Title: Aconitate hydratase, mitochondrial (ACO2), Equus caballus

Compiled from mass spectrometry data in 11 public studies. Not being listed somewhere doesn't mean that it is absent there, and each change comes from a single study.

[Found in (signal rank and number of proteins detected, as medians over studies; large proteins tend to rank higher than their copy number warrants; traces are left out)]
right ventricle — #2 of 4600 (1 study)
right atrium — #14 of 3900 (2 studies, 3 to 25)
left ventricle — #14 of 3600 (2 studies, 3 to 24)
left atrium — #18 of 3100 (3 studies, 4 to 28)
sperm — #17 of 190 (2 studies, 10 to 24)
yolk sac fluid — #38 of 660 (1 study)
deep digital flexor tendon — #280 of 3900 (1 study)
common digital extensor tendon — #280 of 3800 (1 study)
superficial digital flexor tendon — #310 of 4600 (1 study)
dental pulp — #170 of 880 (1 study)
myofibroblasts — #340 of 3200 (1 study)
endometrium — #400 of 2000 (1 study)
articular cartilage — #610 of 3000 (1 study)
uterine fluid — #220 of 360 (1 study)